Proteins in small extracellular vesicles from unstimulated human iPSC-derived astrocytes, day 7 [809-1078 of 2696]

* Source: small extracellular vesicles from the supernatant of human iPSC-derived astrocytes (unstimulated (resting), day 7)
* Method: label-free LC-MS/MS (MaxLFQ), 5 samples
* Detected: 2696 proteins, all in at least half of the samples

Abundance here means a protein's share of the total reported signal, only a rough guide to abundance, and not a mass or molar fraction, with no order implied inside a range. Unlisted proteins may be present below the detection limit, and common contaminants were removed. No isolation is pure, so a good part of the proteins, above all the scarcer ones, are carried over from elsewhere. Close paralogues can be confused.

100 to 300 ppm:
AP-1 complex subunit beta-1 (AP1B1); ADP-ribosylation factor 6 (ARF6); Sodium/potassium-transporting ATPase subunit alpha-2 (ATP1A2); Apoptosis regulator BAX (BAX); BRO1 domain-containing protein BROX (BROX); F-actin-uncapping protein LRRC16A (CARMIL1); Cerebral cavernous malformations 2 protein (CCM2); CD109 antigen (CD109); Complement factor I (CFI); Charged multivesicular body protein 1b (CHMP1B); Charged multivesicular body protein 6 (CHMP6); Chondrolectin (CHODL); Cytoskeleton-associated protein 4 (CKAP4); Collagen alpha-1(XXVI) chain (COL26A1); Collagen alpha-1(VI) chain (COL6A1); Coatomer subunit beta (COPB1); COP9 signalosome complex subunit 4 (COPS4); Quinone oxidoreductase (CRYZ); Src substrate cortactin (CTTN); NADH-cytochrome b5 reductase 3 (CYB5R3); Dedicator of cytokinesis 1 (DOCK1); Dedicator of cytokinesis protein 10 (DOCK10).
Dihydropyrimidinase-related protein 4 (DPYSL4); Desmoplakin (DSP); Dystonin (DST); Cytoplasmic dynein 1 light intermediate chain 2 (DYNC1LI2); Eukaryotic translation initiation factor 1b (EIF1B); Eukaryotic translation initiation factor 2 subunit 1 (EIF2S1); Eukaryotic translation initiation factor 2 subunit 3 (EIF2S3/EIF2S3B); Eukaryotic translation initiation factor 4H (EIF4H); Eukaryotic translation initiation factor 6 (EIF6); Epidermal growth factor receptor substrate 15-like 1 (EPS15L1); ELKS/Rab6-interacting/CAST family member 1 (ERC1); Eukaryotic peptide chain release factor subunit 1 (ETF1); Exocyst complex component 4 (EXOC4); Exocyst complex component 5 (EXOC5); FERM, ARHGEF and pleckstrin domain-containing protein 2 (FARP2); Peptidyl-prolyl cis-trans isomerase FKBP1A (FKBP1A); Peptidyl-prolyl cis-trans isomerase FKBP4 (FKBP4); Formin-binding protein 1-like (FNBP1L); Golgi apparatus protein 1 (GLG1); Glyoxalase domain-containing protein 4 (GLOD4); Aspartate aminotransferase, cytoplasmic (GOT1); Histidine--tRNA ligase, cytoplasmic (HARS1).
Vigilin (HDLBP); Hepatocyte growth factor-regulated tyrosine kinase substrate (HGS); GTPase KRas (KRAS); Leucine--tRNA ligase, cytoplasmic (LARS1); Endothelial lipase (LIPG); LIM and cysteine-rich domains protein 1 (LMCD1); Leucine-rich repeats and immunoglobulin-like domains protein 1 (LRIG1); Serine/threonine-protein kinase MARK2 (MARK2); Malate dehydrogenase, mitochondrial (MDH2); 72 kDa type IV collagenase (MMP2); MOB kinase activator 1A (MOB1A/MOB1B); Nascent polypeptide-associated complex subunit alpha, muscle-specific form (NACA); Neurofascin (NFASC); Neuronal pentraxin-2 (NPTX2); Ubiquitin thioesterase OTUB1 (OTUB1); Platelet-activating factor acetylhydrolase IB subunit alpha1 (PAFAH1B3); Phosphoacetylglucosamine mutase (PGM3); Phosphatidylinositol-binding clathrin assembly protein (PICALM); Phosphatidylinositol transfer protein alpha isoform (PITPNA); Procollagen-lysine,2-oxoglutarate 5-dioxygenase 1 (PLOD1); Proteasome subunit alpha type-2 (PSMA2); 26S proteasome regulatory subunit 8 (PSMC5).
26S proteasome regulatory subunit 10B (PSMC6); 26S proteasome non-ATPase regulatory subunit 4 (PSMD4); Proteasome activator complex subunit 2 (PSME2); Receptor-type tyrosine-protein phosphatase F (PTPRF); Rho-related GTP-binding protein RhoC (RHOC); Large ribosomal subunit protein eL14 (RPL14); Large ribosomal subunit protein eL15 (RPL15); Large ribosomal subunit protein eL20 (RPL18A); Large ribosomal subunit protein uL23 (RPL23A); Large ribosomal subunit protein eL24 (RPL24); Large ribosomal subunit protein uL15 (RPL27A); RING finger and SPRY domain-containing protein 1 (RSPRY1); Ribosome maturation protein SBDS (SBDS); Endophilin-A2 (SH3GL1); S-phase kinase-associated protein 1 (SKP1); STE20-like serine/threonine-protein kinase (SLK); Spermine synthase (SMS); Beta-2-syntrophin (SNTB2); Sorting nexin-18 (SNX18); Signal transducing adapter molecule 1 (STAM); STAM-binding protein (STAMBP); Serine/threonine-protein kinase 24 (STK24).
Synaptophysin-like protein 1 (SYPL1); Thrombospondin-1 (THBS1); 182 kDa tankyrase-1-binding protein (TNKS1BP1); Transportin-1 (TNPO1); Tensin-3 (TNS3); Tubulin polymerization-promoting protein family member 3 (TPPP3); E3 ubiquitin/ISG15 ligase TRIM25 (TRIM25); Tetraspanin-11 (TSPAN11); Twinfilin-2 (TWF2); Ubiquitin-conjugating enzyme E2 L3 (UBE2L3/UBE2L5); Vacuolar protein sorting-associated protein 26A (VPS26A); Vacuolar protein sorting-associated protein 4A (VPS4A); Exportin-1 (XPO1); Palmitoyltransferase ZDHHC5 (ZDHHC5); Zyxin (ZYX).

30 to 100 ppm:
ATP-binding cassette sub-family E member 1 (ABCE1); Active breakpoint cluster region-related protein (ABR); Low molecular weight phosphotyrosine protein phosphatase (ACP1); Long-chain-fatty-acid--CoA ligase 4 (ACSL4); Adipocyte enhancer-binding protein 1 (AEBP1); Ankyrin-2 (ANK2); Ankyrin repeat domain-containing protein 50 (ANKRD50); Anthrax toxin receptor 1 (ANTXR1).
Annexin A11 (ANXA11); AP-1 complex subunit mu-1 (AP1M1); Rho GTPase-activating protein 1 (ARHGAP1); ADP-ribosylation factor-like protein 4C (ARL4C); Actin-related protein 2/3 complex subunit 1B (ARPC1B); ATP synthase F(1) complex subunit beta, mitochondrial (ATP5F1B); V-type proton ATPase 116 kDa subunit a 1 (ATP6V0A1); Branched-chain-amino-acid aminotransferase, cytosolic (BCAT1).
Myc box-dependent-interacting protein 1 (BIN1); Bleomycin hydrolase (BLMH); Biliverdin reductase A (BLVRA); Butyrophilin subfamily 3 member A3 (BTN3A3); eIF5-mimic protein 2 (BZW1); Calcyclin-binding protein (CACYBP); Multifunctional protein CAD (CAD); Calcium-regulated heat-stable protein 1 (CARHSP1).
Cysteine--tRNA ligase, cytoplasmic (CARS1); Voltage-dependent calcium channel beta subunit-associated regulatory protein (CBARP); Coiled-coil domain-containing protein 50 (CCDC50); Cyclin-dependent kinase 6 (CDK6); Cell migration-inducing and hyaluronan-binding protein (CEMIP); Charged multivesicular body protein 1a (CHMP1A); Charged multivesicular body protein 3 (CHMP3); Coatomer subunit gamma-1 (COPG1).
Carboxypeptidase D (CPD); Alpha-crystallin B chain (CRYAB); Cold shock domain-containing protein E1 (CSDE1); Casein kinase I isoform gamma-3 (CSNK1G3); Casein kinase II subunit beta (CSNK2B); Chondroitin sulfate proteoglycan 5 (CSPG5); Catenin delta-2 (CTNND2); Cullin-3 (CUL3).
Cullin-5 (CUL5); Aspartate--tRNA ligase, cytoplasmic (DARS1); Discoidin, CUB and LCCL domain-containing protein 2 (DCBLD2); Serine/threonine-protein kinase DCLK1 (DCLK1); Dynactin subunit 4 (DCTN4); DNA damage-binding protein 1 (DDB1); ATP-dependent RNA helicase DDX1 (DDX1); ATP-dependent RNA helicase DDX3X (DDX3X).
Dystrophin (DMD); Cytoplasmic dynein 1 light intermediate chain 1 (DYNC1LI1); Dynein light chain 1, cytoplasmic (DYNLL1); Ephrin-B3 (EFNB3); Eukaryotic translation initiation factor 3 subunit A (EIF3A); Eukaryotic translation initiation factor 3 subunit L (EIF3L); Eukaryotic translation initiation factor 5 (EIF5); Engulfment and cell motility protein 1 (ELMO1).
Ephrin type-A receptor 3 (EPHA3); Protein eva-1 homolog A (EVA1A); Protein eva-1 homolog B (EVA1B); Proteinase-activated receptor 1 (F2R); Protein FAM171A1 (FAM171A1); Ferritin light chain (FTL); Stalled ribosome sensor GCN1 (GCN1); Gap junction gamma-1 protein (GJC1).
Glutamine synthetase (GLUL); Guanine nucleotide-binding protein subunit alpha-12 (GNA12); Guanine nucleotide-binding protein G(z) subunit alpha (GNAZ); Glutathione synthetase (GSS); Glutathione S-transferase Mu 3 (GSTM3); Glycophorin-C (GYPC); Histone H1.5 (H1-5); HLA class II histocompatibility antigen, DP beta 1 chain (HLA-DPB1).
Heterogeneous nuclear ribonucleoprotein K (HNRNPK); Stress-70 protein, mitochondrial (HSPA9); Insulin-like growth factor-binding protein 3 (IGFBP3); Immunoglobulin-like domain-containing receptor 2 (ILDR2); Inositol polyphosphate-5-phosphatase A (INPP5A); Importin-7 (IPO7); Ubiquitin-like protein ISG15 (ISG15); Inositol-3-phosphate synthase 1 (ISYNA1).
Integrin alpha-1 (ITGA1); Importin subunit alpha-4 (KPNA3); Importin subunit alpha-7 (KPNA6/KPNA5); Krev interaction trapped protein 1 (KRIT1); Trans-3-hydroxy-L-proline dehydratase (L3HYPDH); LanC-like protein 2 (LANCL2); L-lactate dehydrogenase A chain (LDHA); Low-density lipoprotein receptor (LDLR).
Prelamin-A/C (LMNA); Protein LRATD2 (LRATD2); E3 ubiquitin-protein ligase LRSAM1 (LRSAM1); Tyrosine-protein kinase Lyn (LYN); Matrilin-2 (MATN2); MTOR-associated protein MEAK7 (MEAK7); MICAL-like protein 1 (MICALL1); Myotrophin (MTPN).
Multivesicular body subunit 12A (MVB12A); Diphosphomevalonate decarboxylase (MVD); Unconventional myosin-Va (MYO5A); Unconventional myosin-VI (MYO6); N-acetyl-D-glucosamine kinase (NAGK); NSFL1 cofactor p47 (NSFL1C); BDNF/NT-3 growth factors receptor (NTRK2); Protein PALS2 (PALS2).
Pre-B-cell leukemia transcription factor-interacting protein 1 (PBXIP1); Propionyl-CoA carboxylase alpha chain, mitochondrial (PCCA); Protocadherin gamma-C3 (PCDHGC3); Programmed cell death protein 10 (PDCD10); Programmed cell death protein 6 (PDCD6); Dual specificity calcium/calmodulin-dependent 3',5'-cyclic nucleotide phosphodiesterase 1C (PDE1C); Phosphoglucomutase-1 (PGM1); Membrane-associated progesterone receptor component 1 (PGRMC1).
Phosphatidylinositol 5-phosphate 4-kinase type-2 beta (PIP4K2B); 1-phosphatidylinositol 4,5-bisphosphate phosphodiesterase gamma-1 (PLCG1); Plexin-B3 (PLXNB3); Serine/threonine-protein phosphatase PP1-alpha catalytic subunit (PPP1CA); Protein phosphatase 1 regulatory subunit 7 (PPP1R7); Serine/threonine-protein phosphatase 2A 56 kDa regulatory subunit delta isoform (PPP2R5D); Protein kinase C alpha type (PRKCA); Proteasome subunit beta type-5 (PSMB5).
26S proteasome non-ATPase regulatory subunit 10 (PSMD10); 26S proteasome non-ATPase regulatory subunit 6 (PSMD6); Tyrosine-protein phosphatase non-receptor type 23 (PTPN23); Poliovirus receptor (PVR); UV excision repair protein RAD23 homolog B (RAD23B); Retinol-binding protein 1 (RBP1); Inactive rhomboid protein 1 (RHBDF1); Aminopeptidase B (RNPEP).
RNA-binding protein RO60 (RO60); Large ribosomal subunit protein uL5 (RPL11); Large ribosomal subunit protein eL19 (RPL19); Large ribosomal subunit protein uL14 (RPL23); Large ribosomal subunit protein eL27 (RPL27); Large ribosomal subunit protein eL31 (RPL31); Large ribosomal subunit protein uL2 (RPL8); Dolichyl-diphosphooligosaccharide--protein glycosyltransferase subunit 2 (RPN2).
Small ribosomal subunit protein eS12 (RPS12); Small ribosomal subunit protein uS15 (RPS13); Small ribosomal subunit protein eS17 (RPS17); Small ribosomal subunit protein uS13 (RPS18); Small ribosomal subunit protein eS19 (RPS19); Small ribosomal subunit protein eS7 (RPS7); SEC14-like protein 2 (SEC14L2); Neuronal-specific septin-3 (SEPTIN3).
Serine incorporator 1 (SERINC1); Plasminogen activator inhibitor 1 (SERPINE1); Small glutamine-rich tetratricopeptide repeat-containing protein alpha (SGTA); SH3 and PX domain-containing protein 2B (SH3PXD2B); Mothers against decapentaplegic homolog 5 (SMAD5); Sorting nexin-1 (SNX1); Sorting nexin-6 (SNX6); Spermidine synthase (SRM).
Synaptotagmin-1 (SYT1); Protein TANC1 (TANC1); Tax1-binding protein 3 (TAX1BP3); Quinone oxidoreductase PIG3 (TP53I3); Tumor protein D54 (TPD52L2); Protein tweety homolog 2 (TTYH2); Ubiquitin-like modifier-activating enzyme 6 (UBA6); NEDD8-conjugating enzyme Ubc12 (UBE2M).
Ubiquitin-conjugating enzyme E2 variant 1 (UBE2V1); Valine--tRNA ligase (VARS1); Vasorin (VASN); Vasodilator-stimulated phosphoprotein (VASP); Non-selective voltage-gated ion channel VDAC1 (VDAC1); Protein Wnt-5a (WNT5A); Solute carrier family 53 member 1 (XPR1).